## PTPRF – Receptor-type tyrosine-protein phosphatase F, Macaca mulatta

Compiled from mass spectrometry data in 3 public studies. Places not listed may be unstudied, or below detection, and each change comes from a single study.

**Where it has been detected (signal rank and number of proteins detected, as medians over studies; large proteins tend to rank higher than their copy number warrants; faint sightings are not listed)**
- cerebrospinal fluid; no. 520 of 750 (1 study)
- seminal plasma; no. 850 of 1600 (1 study)
- superior temporal gyrus; no. 2400 of 6000 (1 study)
- kidney; no. 2600 of 5900 (1 study)
- supramarginal gyrus; no. 2800 of 6200 (1 study)
- hippocampus; no. 2700 of 5800 (1 study)
- hypothalamus; no. 3000 of 6100 (1 study)
- lung; no. 3100 of 6200 (1 study)
- carotid artery; no. 2700 of 4500 (1 study)
- liver; no. 3000 of 4900 (1 study)
- pancreas; no. 3300 of 5300 (1 study)
- fallopian tube; no. 3800 of 6400 (1 study)
- uterus; no. 3400 of 4800 (1 study)
- pituitary gland; no. 4300 of 7200 (1 study)
- skin of back; no. 3700 of 5300 (1 study)
- adrenal gland; no. 4600 of 7100 (1 study)
- stomach; no. 4500 of 6600 (1 study)
- thymus; no. 4700 of 6800 (1 study)